Title: Compounds identified in raw collard greens (Brassica oleracea)

Raw collard greens, a leafy cabbage-family vegetable, were extracted with ethanol and analysed by reverse-phase liquid chromatography with tandem mass spectrometry in positive ion mode. Compounds were named by matching fragment spectra to reference libraries. Cabbage-family plants make sulfur-containing glucosinolates, which break down into pungent defence compounds when the tissue is damaged.

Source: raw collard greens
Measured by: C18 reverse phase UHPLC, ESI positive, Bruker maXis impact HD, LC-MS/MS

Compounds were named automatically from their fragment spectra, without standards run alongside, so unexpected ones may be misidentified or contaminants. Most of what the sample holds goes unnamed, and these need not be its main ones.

Adenine; Arginine; Indolylmethyl glucosinolate; Phenylalanine; Sinapine; Tryptophan; Tyrosine.

Indolylmethyl glucosinolate (glucobrassicin) and sinapine, a choline ester of sinapic acid, are both typical of the cabbage family. The other matches are common amino acids and adenine.